Phosphotransferase (CNAG_05480) in Cryptococcus neoformans [J9VWU8]

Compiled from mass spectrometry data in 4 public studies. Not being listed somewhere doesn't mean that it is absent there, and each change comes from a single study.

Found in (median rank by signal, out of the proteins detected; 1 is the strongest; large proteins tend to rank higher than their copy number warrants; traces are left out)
* cultured cells | #450 of 2700 (3 studies, 250 to 500)

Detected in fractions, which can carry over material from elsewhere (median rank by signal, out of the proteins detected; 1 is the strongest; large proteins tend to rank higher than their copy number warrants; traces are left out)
* cultured cells, cytoplasm | #140 of 820 (1 study)

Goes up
* Cryptococcus neoformans KN99 cells | DMEM at 37°C and 5% CO2 vs YPD at 30°C, wild type | 1.6-fold (n=4)
* Cryptococcus neoformans serotype A strains cultured in YPD broth | hypervirulent isolate UgCl422 vs reference strain KN99α | 1.5-fold (n=4)